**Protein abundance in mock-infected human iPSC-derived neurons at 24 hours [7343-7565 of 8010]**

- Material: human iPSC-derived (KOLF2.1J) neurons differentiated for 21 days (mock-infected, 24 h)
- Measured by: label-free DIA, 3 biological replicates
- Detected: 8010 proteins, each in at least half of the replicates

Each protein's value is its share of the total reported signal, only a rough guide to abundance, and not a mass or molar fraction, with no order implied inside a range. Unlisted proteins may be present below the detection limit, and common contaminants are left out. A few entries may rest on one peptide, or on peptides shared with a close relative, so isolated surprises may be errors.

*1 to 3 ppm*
- ABCC10, ATP-binding cassette sub-family C member 10
- ABCG4, ATP-binding cassette sub-family G member 4
- AKAP5, A-kinase anchor protein 5
- ALG14, UDP-N-acetylglucosamine transferase subunit ALG14
- ALKBH2, DNA oxidative demethylase ALKBH2
- AMER3, APC membrane recruitment protein 3
- AMOTL1, Angiomotin-like protein 1
- ANKRD16, Ankyrin repeat domain-containing protein 16
- ANKRD40, Ankyrin repeat domain-containing protein 40
- ARV1, Protein ARV1
- ASDURF, ASNSD1 upstream open reading frame protein
- ATF6B, Cyclic AMP-dependent transcription factor ATF-6 beta
- ATP6V1B1, V-type proton ATPase subunit B, kidney isoform
- ATR, Serine/threonine-protein kinase ATR
- ATXN7L2, Ataxin-7-like protein 2
- B4GALT3, Beta-1,4-galactosyltransferase 3
- BIN3, Bridging integrator 3
- BLOC1S2, Biogenesis of lysosome-related organelles complex 1 subunit 2
- BLTP2, Bridge-like lipid transfer protein family member 2
- BRWD1, Bromodomain and WD repeat-containing protein 1
- BRWD3, Bromodomain and WD repeat-containing protein 3
- BTRC, F-box/WD repeat-containing protein 1A
- C1orf122, Uncharacterized protein C1orf122
- C1orf50, Uncharacterized protein C1orf50
- C1orf52, UPF0690 protein C1orf52
- C2orf76, UPF0538 protein C2orf76
- CA10, Carbonic anhydrase-related protein 10
- CACNA1A, Voltage-dependent P/Q-type calcium channel subunit alpha-1A
- CAMTA1, Calmodulin-binding transcription activator 1
- CASC3, Protein CASC3
- CDAN1, Codanin-1
- CDK5R2, Cyclin-dependent kinase 5 activator 2
- CDKL5, Cyclin-dependent kinase-like 5
- CEP120, Centrosomal protein of 120 kDa
- CHRNA5, Neuronal acetylcholine receptor subunit alpha-5
- CLK2, Dual specificity protein kinase CLK2
- CLN6, Ceroid-lipofuscinosis neuronal protein 6
- CMTR2, Cap-specific mRNA (nucleoside-2'-O-)-methyltransferase 2
- CNST, Consortin
- COL4A5/COL4A1, Collagen alpha-5(IV) chain
- CSMD2, CUB and sushi domain-containing protein 2
- CTC1, CST complex subunit CTC1
- CUEDC2, CUE domain-containing protein 2
- DGKD, Diacylglycerol kinase delta
- DIAPH2, Protein diaphanous homolog 2
- DIPK1A, Divergent protein kinase domain 1A
- DIPK2A, Divergent protein kinase domain 2A
- DLC1, Rho GTPase-activating protein 7
- DLL4, Delta-like protein 4
- DNAJC12, DnaJ homolog subfamily C member 12
- DOCK9, Dedicator of cytokinesis protein 9
- EMB, Embigin
- EXT1, Exostosin-1
- FAM135A, Protein FAM135A
- FAM200B, Protein FAM200B
- FAM78B, Protein FAM78B
- FARP2, FERM, ARHGEF and pleckstrin domain-containing protein 2
- FGFBP3, Fibroblast growth factor-binding protein 3
- FGGY, FGGY carbohydrate kinase domain-containing protein
- FOXJ3, Forkhead box protein J3
- FOXO3, Forkhead box protein O3
- GAB1, GRB2-associated-binding protein 1
- GOLIM4, Golgi integral membrane protein 4
- GPATCH4, G patch domain-containing protein 4
- GPC4, Glypican-4
- GPR158, Metabotropic glycine receptor
- GTF2A1, Transcription initiation factor IIA subunit 1
- HAGHL, Hydroxyacylglutathione hydrolase-like protein
- HELB, DNA helicase B
- HIVEP1, Zinc finger protein 40
- HTATIP2, Protein HTATIP2
- IFI16, Gamma-interferon-inducible protein 16
- IFRD1, Interferon-related developmental regulator 1
- IL1RAP, Interleukin-1 receptor accessory protein
- ING3, Inhibitor of growth protein 3
- INO80, Chromatin-remodeling ATPase INO80
- IP6K2, Inositol hexakisphosphate kinase 2
- IRS2, Insulin receptor substrate 2
- JPH1, Junctophilin-1
- JPH3, Junctophilin-3
- JUN, Transcription factor Jun
- KANSL3, KAT8 regulatory NSL complex subunit 3
- KATNBL1, KATNB1-like protein 1
- KCNIP1, A-type potassium channel modulatory protein KCNIP1
- KCNQ3, Potassium voltage-gated channel subfamily KQT member 3
- KCTD13, BTB/POZ domain-containing adapter for CUL3-mediated RhoA degradation protein 1
- KDELR3, ER lumen protein-retaining receptor 3
- KIF18A, Kinesin-like protein KIF18A
- KIFC3, Kinesin-like protein KIFC3
- KLHL29, Kelch-like protein 29
- KMT2C, Histone-lysine N-methyltransferase 2C
- KXD1, KxDL motif-containing protein 1
- LARP1B, La-related protein 1B
- LENG9, Leukocyte receptor cluster member 9
- LIAT1, Protein LIAT1
- LIMD1, LIM domain-containing protein 1
- LOXL1, Lysyl oxidase homolog 1
- LRP12, Low-density lipoprotein receptor-related protein 12
- LRRC8B, Volume-regulated anion channel subunit LRRC8B
- LZTS3, Leucine zipper putative tumor suppressor 3
- MAP3K13, Mitogen-activated protein kinase kinase kinase 13
- MARCHF9, E3 ubiquitin-protein ligase MARCHF9
- MAVS, Mitochondrial antiviral-signaling protein
- MCC, Colorectal mutant cancer protein
- MCRS1, Microspherule protein 1
- MFSD9, Major facilitator superfamily domain-containing protein 9
- MKLN1, Muskelin
- MLXIP, MLX-interacting protein
- MMP16, Matrix metalloproteinase-16
- MNAT1, CDK-activating kinase assembly factor MAT1
- MOAP1, Modulator of apoptosis 1
- MOSPD3, Motile sperm domain-containing protein 3
- MRFAP1, MORF4 family-associated protein 1
- MSL2, E3 ubiquitin-protein ligase MSL2
- MTERF1, Transcription termination factor 1, mitochondrial
- MTF2, Metal-response element-binding transcription factor 2
- MTHFSD, Methenyltetrahydrofolate synthase domain-containing protein
- MTMR8, Phosphatidylinositol-3,5-bisphosphate 3-phosphatase MTMR8
- MYH11, Myosin-11
- MYO10, Unconventional myosin-X
- MYOF, Myoferlin
- NBEAL1, Neurobeachin-like protein 1
- NCOA1, Nuclear receptor coactivator 1
- NCOR2, Nuclear receptor corepressor 2
- NKAIN3, Sodium/potassium-transporting ATPase subunit beta-1-interacting protein 3
- NUDT6, Nucleoside diphosphate-linked moiety X motif 6
- ODF2, Outer dense fiber protein 2
- P3H2, Prolyl 3-hydroxylase 2
- PAAT, ATPase PAAT
- PBXIP1, Pre-B-cell leukemia transcription factor-interacting protein 1
- PCGF2, Polycomb group RING finger protein 2
- PDP2, [Pyruvate dehydrogenase [acetyl-transferring]]-phosphatase 2, mitochondrial
- PDZD7, PDZ domain-containing protein 7
- PDZK1, Na(+)/H(+) exchange regulatory cofactor NHE-RF3
- PHC3, Polyhomeotic-like protein 3
- PLEKHG2, Pleckstrin homology domain-containing family G member 2
- PLEKHM3, Pleckstrin homology domain-containing family M member 3
- PLPP7, Inactive phospholipid phosphatase 7
- PPARD, Peroxisome proliferator-activated receptor delta
- PPP2R3A/PPP2R3B, Serine/threonine-protein phosphatase 2A regulatory subunit B'' subunit alpha
- PPP4R4, Serine/threonine-protein phosphatase 4 regulatory subunit 4
- PUSL1, tRNA pseudouridine synthase-like 1
- PXMP4, Peroxisomal membrane protein 4
- PYGO2, Pygopus homolog 2
- R3HDM4, R3H domain-containing protein 4
- RBIS, Ribosomal biogenesis factor
- RBMX2, RNA-binding motif protein, X-linked 2
- RFXAP, Regulatory factor X-associated protein
- RLF, Zinc finger protein Rlf
- RLIM, E3 ubiquitin-protein ligase RLIM
- RNASEH2B, Ribonuclease H2 subunit B
- RNF13, E3 ubiquitin-protein ligase RNF13
- RPAIN, RPA-interacting protein
- RPS6KA4, Ribosomal protein S6 kinase alpha-4
- RWDD2A, RWD domain-containing protein 2A
- RXRG, Retinoic acid receptor RXR-gamma
- SAP30, Histone deacetylase complex subunit SAP30
- SC5D, Lathosterol oxidase
- SDC2, Syndecan-2
- SDE2, Splicing regulator SDE2
- SDHAF1, Succinate dehydrogenase assembly factor 1, mitochondrial
- SECISBP2, Selenocysteine insertion sequence-binding protein 2
- SEMA5B, Semaphorin-5B
- SEMA6C, Semaphorin-6C
- SENP2, Sentrin-specific protease 2
- SETD1B, Histone-lysine N-methyltransferase SETD1B
- SGCB, Beta-sarcoglycan
- SHISA7, Protein shisa-7
- SHMT1, Serine hydroxymethyltransferase, cytosolic
- SHROOM1, Protein Shroom1
- SKIDA1, SKI/DACH domain-containing protein 1
- SLC31A1, High affinity copper uptake protein 1
- SLC35A3, UDP-N-acetylglucosamine transporter
- SLC38A9, Neutral amino acid transporter 9
- SNRNP35, U11/U12 small nuclear ribonucleoprotein 35 kDa protein
- SNX16, Sorting nexin-16
- SORL1, Sortilin-related receptor
- SP3, Transcription factor Sp3
- SPART, Spartin
- SPIN2B/SPIN2A, Spindlin-2B
- SRXN1, Sulfiredoxin-1
- STARD3, StAR-related lipid transfer protein 3
- STAT6, Signal transducer and activator of transcription 6
- STEEP1, STING ER exit protein
- STRADB, STE20-related kinase adapter protein beta
- SZT2, KICSTOR complex protein SZT2
- TAF1B, TATA box-binding protein-associated factor RNA polymerase I subunit B
- TAF4, Transcription initiation factor TFIID subunit 4
- TAF5, Transcription initiation factor TFIID subunit 5
- TBC1D3I/TBC1D3K/TBC1D3F/…, TBC1 domain family member 3I
- TENM1, Teneurin-1
- THTPA, Thiamine-triphosphatase
- TINF2, TERF1-interacting nuclear factor 2
- TMCC3, Transmembrane and coiled-coil domain protein 3
- TMEM248, Transmembrane protein 248
- TMEM260, Protein O-mannosyl-transferase TMEM260
- TMEM39B, Transmembrane protein 39B
- TNC, Tenascin
- TRAM1, Translocating chain-associated membrane protein 1
- TRIM37, E3 ubiquitin-protein ligase TRIM37
- TRIM62, E3 ubiquitin-protein ligase TRIM62
- TSTD2, Thiosulfate sulfurtransferase/rhodanese-like domain-containing protein 2
- TUT1, Speckle targeted PIP5K1A-regulated poly(A) polymerase
- TXNIP, Thioredoxin-interacting protein
- USP54, Ubiquitin carboxyl-terminal hydrolase 54
- USP6NL, USP6 N-terminal-like protein
- VEZF1, Vascular endothelial zinc finger 1
- WLS, Protein wntless homolog
- ZBED5, Zinc finger BED domain-containing protein 5
- ZC3H6, Zinc finger CCCH domain-containing protein 6
- ZC3H8, Zinc finger CCCH domain-containing protein 8
- ZFP2/ZNF883/ZNF157/…, Zinc finger protein ZFP2
- ZFP37, Zinc finger protein 37 homolog
- ZFTA, Zinc finger translocation-associated protein
- ZFX/ZFY, Zinc finger X-chromosomal protein
- ZNF141/ZNF256/ZNF773/…, Zinc finger protein 141
- ZNF148, Zinc finger protein 148
- ZNF384, Zinc finger protein 384
- ZNF574, Zinc finger protein 574
- ZNF770, Zinc finger protein 770
- ZNF771, Zinc finger protein 771
- ZNHIT2, Zinc finger HIT domain-containing protein 2
- ZSCAN18, Zinc finger and SCAN domain-containing protein 18